== Zea mays ZmGR1b, Cortical cell-delineating protein [Q9ST25] ==

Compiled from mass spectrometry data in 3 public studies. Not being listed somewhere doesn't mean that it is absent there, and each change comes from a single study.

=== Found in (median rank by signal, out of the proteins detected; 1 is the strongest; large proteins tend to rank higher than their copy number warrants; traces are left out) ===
  leaf (Zea mays with Bipolaris maydis): rank 75 of 680 (1 study)
  leaf: rank 310 of 1700 (1 study)

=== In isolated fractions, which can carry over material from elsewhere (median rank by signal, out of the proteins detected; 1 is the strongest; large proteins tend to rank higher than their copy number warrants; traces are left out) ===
  leaf, depleted of abundant proteins: rank 170 of 2100 (1 study)

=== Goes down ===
  leaves of drought-tolerant popcorn inbred line L71 (Zea mays var. everta); water stress vs well-watered: 1.7× (n=3)